== Proteome of an engineered fermentation-deficient Escherichia coli strain producing fatty alcohols through reverse β-oxidation (1 to 233 of 466) ==

This strain of Escherichia coli (CM15) has its usual mixed-acid fermentation routes knocked out, so it cannot regenerate NAD+ without oxygen. A plasmid-borne reverse β-oxidation (rBOX) pathway restores that ability: it extends acetyl-CoA by two-carbon steps to medium-chain acyl-CoAs, which are reduced to fatty alcohols, consuming NADH much as ethanol fermentation does. The overexpressed enzymes include the thiolase FadA, the multifunctional FadB and a trans-enoyl-CoA reductase. Cells of this starting, unevolved strain were grown in small cultures of M9 minimal medium with glucose and harvested after 66 hours.

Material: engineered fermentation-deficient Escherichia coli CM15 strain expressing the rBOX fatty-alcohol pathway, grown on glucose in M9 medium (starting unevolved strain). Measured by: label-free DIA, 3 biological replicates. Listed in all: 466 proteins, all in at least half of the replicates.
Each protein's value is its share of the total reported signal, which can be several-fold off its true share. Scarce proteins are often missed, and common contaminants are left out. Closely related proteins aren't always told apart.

Rank	Gene name	Protein	Abundance (ppm)
1	fadB	Fatty acid oxidation complex subunit alpha	220000
2	fadA	3-ketoacyl-CoA thiolase FadA	78000
3	tufA/tufB	Elongation factor Tu 1	54000
4	pspA	Phage shock protein A	22000
5	ompA	Outer membrane protein A	21000
6	aceA	Isocitrate lyase	19000
7	pgk	Phosphoglycerate kinase	17000
8	fusA	Elongation factor G	15000
9	oppA	Periplasmic oligopeptide-binding protein OppA	14000
10	aceE	Pyruvate dehydrogenase E1 component	14000
11	aceB	Malate synthase A	13000
12	pykA	Pyruvate kinase II	11000
13	groEL	Chaperonin GroEL	10000
14	thrA	Bifunctional aspartokinase/homoserine dehydrogenase 1	10000
15	ptsI	Phosphoenolpyruvate-protein phosphotransferase	8200
16	gdhA	NADP-specific glutamate dehydrogenase	8100
17	dnaK	Chaperone protein DnaK	7800
18	clpB	Chaperone protein ClpB	7200
19	eno	Enolase	7000
20	rpsA	Small ribosomal subunit protein bS1	6700
21	gnd	6-phosphogluconate dehydrogenase, decarboxylating	6400
22	serA	D-3-phosphoglycerate dehydrogenase	6200
23	aceF	Dihydrolipoyllysine-residue acetyltransferase component of pyruvate dehydrogenase complex	5900
24	gapA	Glyceraldehyde-3-phosphate dehydrogenase A	5600
25	gadA/gadB	Glutamate decarboxylase alpha	5500
26	atpA	ATP synthase subunit alpha	5100
27	cysK	Cysteine synthase A	5000
28	lpdA	Dihydrolipoyl dehydrogenase	4900
29	katG	Catalase-peroxidase	4700
30	atpD	ATP synthase subunit beta	4500
31	ydfZ	Putative selenoprotein YdfZ	4500
32	rpoB	DNA-directed RNA polymerase subunit beta	4300
33	rplJ	Large ribosomal subunit protein uL10	4200
34	acnB	Aconitate hydratase B	4200
35	gatY	D-tagatose-1,6-bisphosphate aldolase subunit GatY	4100
36	ppc	Phosphoenolpyruvate carboxylase	4000
37	rpsC	Small ribosomal subunit protein uS3	3900
38	prs	Ribose-phosphate pyrophosphokinase	3800
39	gltA	Citrate synthase	3800
40	rplE	Large ribosomal subunit protein uL5	3600
41	ahpC	Alkyl hydroperoxide reductase C	3600
42	thrC	Threonine synthase	3500
43	rplA	Large ribosomal subunit protein uL1	3500
44	rplF	Large ribosomal subunit protein uL6	3500
45	rplI	Large ribosomal subunit protein bL9	3500
46	grcA/pflB	Autonomous glycyl radical cofactor	3500
47	fbaA	Fructose-bisphosphate aldolase class 2	3400
48	rpoC	DNA-directed RNA polymerase subunit beta'	3400
49	rplB	Large ribosomal subunit protein uL2	3300
50	tig	Trigger factor	3200
51	icd	Isocitrate dehydrogenase [NADP]	3200
52	glyA	Serine hydroxymethyltransferase	3100
53	ptsH	Phosphocarrier protein HPr	2900
54	talB	Transaldolase B	2900
55	acpP	Acyl carrier protein	2900
56	rpsD	Small ribosomal subunit protein uS4	2700
57	purA	Adenylosuccinate synthetase	2700
58	tpx	Thiol peroxidase	2700
59	ileS	Isoleucine--tRNA ligase	2600
60	serS	Serine--tRNA ligase	2600
61	rpoA	DNA-directed RNA polymerase subunit alpha	2600
62	asd	Aspartate-semialdehyde dehydrogenase	2600
63	rpsE	Small ribosomal subunit protein uS5	2500
64	uspA	Universal stress protein A	2500
65	groES	Co-chaperonin GroES	2400
66	rplL	Large ribosomal subunit protein bL12	2400
67	serC	Phosphoserine aminotransferase	2300
68	crr	PTS system glucose-specific EIIA component	2300
69	pfkA	ATP-dependent 6-phosphofructokinase isozyme 1	2300
70	rpsJ	Small ribosomal subunit protein uS10	2200
71	rpsF	Small ribosomal subunit protein bS6	2100
72	tsf	Elongation factor Ts	2100
73	rpsG	Small ribosomal subunit protein uS7	2100
74	wrbA	NAD(P)H dehydrogenase (quinone)	2100
75	hupA	DNA-binding protein HU-alpha	2100
76	rplK	Large ribosomal subunit protein uL11	2100
77	tnaA	Tryptophanase	2000
78	aspS	Aspartate--tRNA ligase	2000
79	fabI	Enoyl-[acyl-carrier-protein] reductase [NADH] FabI	2000
80	mdh	Malate dehydrogenase	2000
81	metK	S-adenosylmethionine synthase	1900
82	aspC	Aspartate aminotransferase	1900
83	ilvD	Dihydroxy-acid dehydratase	1900
84	htpG	Chaperone protein HtpG	1800
85	rpsI	Small ribosomal subunit protein uS9	1800
86	rplO	Large ribosomal subunit protein uL15	1800
87	metE	5-methyltetrahydropteroyltriglutamate--homocysteine methyltransferase	1800
88	rpsB	Small ribosomal subunit protein uS2	1700
89	pspD	Phage shock protein D	1600
90	gpmA	2,3-bisphosphoglycerate-dependent phosphoglycerate mutase	1600
91	luxS	S-ribosylhomocysteine lyase	1600
92	asnS	Asparagine--tRNA ligase	1600
93	fabB	3-oxoacyl-[acyl-carrier-protein] synthase 1	1500
94	ibpA	Small heat shock protein IbpA	1500
95	rplQ	Large ribosomal subunit protein bL17	1400
96	gpmI	2,3-bisphosphoglycerate-independent phosphoglycerate mutase	1400
97	alaS	Alanine--tRNA ligase	1400
98	leuC	3-isopropylmalate dehydratase large subunit	1400
99	rplS	Large ribosomal subunit protein bL19	1300
100	purC	Phosphoribosylaminoimidazole-succinocarboxamide synthase	1300
101	lysU	Lysine--tRNA ligase, heat inducible	1300
102	dapD	2,3,4,5-tetrahydropyridine-2,6-dicarboxylate N-succinyltransferase	1300
103	oppF	Oligopeptide transport ATP-binding protein OppF	1300
104	pnp	Polyribonucleotide nucleotidyltransferase	1300
105	rplD	Large ribosomal subunit protein uL4	1200
106	grxB	Glutaredoxin 2	1200
107	tktA	Transketolase 1	1200
108	rpsH	Small ribosomal subunit protein uS8	1200
109	hns	DNA-binding protein H-NS	1200
110	acrA	Multidrug efflux pump subunit AcrA	1200
111	rpsM	Small ribosomal subunit protein uS13	1200
112	rplC	Large ribosomal subunit protein uL3	1200
113	guaA	GMP synthase [glutamine-hydrolyzing]	1100
114	crp	DNA-binding transcriptional dual regulator CRP	1100
115	adk	Adenylate kinase	1100
116	recA	Protein RecA	1100
117	slp	Outer membrane protein Slp	1100
118	ridA	2-iminobutanoate/2-iminopropanoate deaminase	1100
119	rplN	Large ribosomal subunit protein uL14	1000
120	fabG	3-oxoacyl-[acyl-carrier-protein] reductase FabG	1000
121	pspB	Phage shock protein B	1000
122	grpE	Protein GrpE	1000
123	hupB	DNA-binding protein HU-beta	960
124	carB	Carbamoyl phosphate synthase large chain	940
125	yggL	Uncharacterized protein YggL	940
126	upp	Uracil phosphoribosyltransferase	940
127	glyS	Glycine--tRNA ligase beta subunit	920
128	rplU	Large ribosomal subunit protein bL21	920
129	infB	Translation initiation factor IF-2	920
130	ilvC	Ketol-acid reductoisomerase (NADP(+))	910
131	dmsA	Dimethyl sulfoxide reductase DmsA	900
132	pykF	Pyruvate kinase I	900
133	pspC	Phage shock protein C	870
134	ftsH	ATP-dependent zinc metalloprotease FtsH	870
135	thrB	Homoserine kinase	850
136	lysS/lysU	Lysine--tRNA ligase	850
137	ftsZ	Cell division protein FtsZ	820
138	cysI	Sulfite reductase [NADPH] hemoprotein beta-component	820
139	eda	KHG/KDPG aldolase	810
140	rplM	Large ribosomal subunit protein uL13	790
141	cspC	Cold shock-like protein CspC	780
142	rpsK	Small ribosomal subunit protein uS11	770
143	sucC	Succinate--CoA ligase [ADP-forming] subunit beta	760
144	maeA	NAD-dependent malic enzyme	760
145	argG	Argininosuccinate synthase	750
146	proS	Proline--tRNA ligase	740
147	nusA	Transcription termination/antitermination protein NusA	740
148	rplY	Large ribosomal subunit protein bL25	740
149	nadE	NH(3)-dependent NAD(+) synthetase	730
150	kbp	Potassium binding protein Kbp	730
151	ilvA	L-threonine dehydratase biosynthetic IlvA	720
152	pepN	Aminopeptidase N	720
153	manX	PTS system mannose-specific EIIAB component	720
154	mscS	Small-conductance mechanosensitive channel	690
155	ygfZ	tRNA-modifying protein YgfZ	660
156	tpiA	Triosephosphate isomerase	660
157	rho	Transcription termination factor Rho	660
158	sspA	Stringent starvation protein A	650
159	aroG	Phospho-2-dehydro-3-deoxyheptonate aldolase, Phe-sensitive	650
160	leuA	2-isopropylmalate synthase	640
161	gltB	Glutamate synthase [NADPH] large chain	640
162	minD	Septum site-determining protein MinD	640
163	rnr	Ribonuclease R	630
164	frr	Ribosome-recycling factor	620
165	infC	Translation initiation factor IF-3	620
166	ppiB	Peptidyl-prolyl cis-trans isomerase B	620
167	pheT	Phenylalanine--tRNA ligase beta subunit	620
168	uspF	Universal stress protein F	610
169	zwf	Glucose-6-phosphate 1-dehydrogenase	610
170	rne	Ribonuclease E	590
171	deoB	Phosphopentomutase	580
172	osmC	Peroxiredoxin OsmC	580
173	fabH	Beta-ketoacyl-[acyl-carrier-protein] synthase III	580
174	ihfA	Integration host factor subunit alpha	580
175	glmS	Glutamine--fructose-6-phosphate aminotransferase [isomerizing]	570
176	iscS	Cysteine desulfurase IscS	570
177	rpsP	Small ribosomal subunit protein bS16	570
178	cysP	Thiosulfate-binding protein	570
179	pepD	Cytosol non-specific dipeptidase	560
180	tolB	Tol-Pal system protein TolB	560
181	metG	Methionine--tRNA ligase	560
182	ydfG	NADP-dependent 3-hydroxy acid dehydrogenase YdfG	560
183	ompR	DNA-binding dual transcriptional regulator OmpR	550
184	hchA	Protein/nucleic acid deglycase 1	540
185	zapB	Cell division protein ZapB	540
186	rplR	Large ribosomal subunit protein uL18	530
187	trpS	Tryptophan--tRNA ligase	530
188	ftnA	Bacterial non-heme ferritin	520
189	uspG	Universal stress protein UP12	520
190	fkpA	FKBP-type peptidyl-prolyl cis-trans isomerase FkpA	520
191	bamC	Outer membrane protein assembly factor BamC	520
192	purL	Phosphoribosylformylglycinamidine synthase	510
193	sucB	Dihydrolipoyllysine-residue succinyltransferase component of 2-oxoglutarate dehydrogenase complex	510
194	clpP	ATP-dependent Clp protease proteolytic subunit	510
195	oppD	Oligopeptide transport ATP-binding protein OppD	510
196	arcA	Aerobic respiration control protein ArcA	500
197	fabD	Malonyl CoA-acyl carrier protein transacylase	480
198	fumB	Fumarate hydratase class I, anaerobic	480
199	yfbU	UPF0304 protein YfbU	480
200	hslU	ATP-dependent protease ATPase subunit HslU	470
201	ettA	Energy-dependent translational throttle protein EttA	470
202	degP	Periplasmic serine endoprotease DegP	470
203	cysJ	Sulfite reductase [NADPH] flavoprotein alpha-component	470
204	rplX	Large ribosomal subunit protein uL24	470
205	hemL	Glutamate-1-semialdehyde 2,1-aminomutase	470
206	skp	Chaperone protein Skp	460
207	rpmD	Large ribosomal subunit protein uL30	460
208	argD	Acetylornithine/succinyldiaminopimelate aminotransferase	460
209	secA	Protein translocase subunit SecA	450
210	mreB	Cell shape-determining protein MreB	440
211	ynfF/ynfE	Probable dimethyl sulfoxide reductase chain YnfF	440
212	ycfP	UPF0227 protein YcfP	440
213	rplP	Large ribosomal subunit protein uL16	440
214	grxD	Glutaredoxin 4	430
215	yqjD	Uncharacterized protein YqjD	430
216	sdhA	Succinate dehydrogenase flavoprotein subunit	430
217	ibpB	Small heat shock protein IbpB	420
218	sodB	Superoxide dismutase [Fe]	420
219	hldD	ADP-L-glycero-D-manno-heptose-6-epimerase	410
220	talA/talB	Transaldolase A	410
221	thiC	Phosphomethylpyrimidine synthase	410
222	panC	Pantothenate synthetase	410
223	rpiA	Ribose-5-phosphate isomerase A	390
224	dppA	Dipeptide-binding protein	390
225	rnb	Exoribonuclease 2	390
226	trxA	Thioredoxin 1	380
227	guaB	Inosine-5'-monophosphate dehydrogenase	370
228	tyrS	Tyrosine--tRNA ligase	370
229	gltX	Glutamate--tRNA ligase	370
230	rplT	Large ribosomal subunit protein bL20	360
231	dacC	D-alanyl-D-alanine carboxypeptidase DacC	360
232	ptsG	PTS system glucose-specific EIICB component	360
233	mlaC	Intermembrane phospholipid transport system binding protein MlaC	360

The two most abundant proteins, FadB and FadA, are the overexpressed pathway enzymes, so their rank reflects the engineering rather than normal E. coli levels. The glyoxylate-shunt enzymes isocitrate lyase (aceA) and malate synthase (aceB) are prominent, alongside glycolytic enzymes, translation factors and pyruvate formate-lyase (pflB).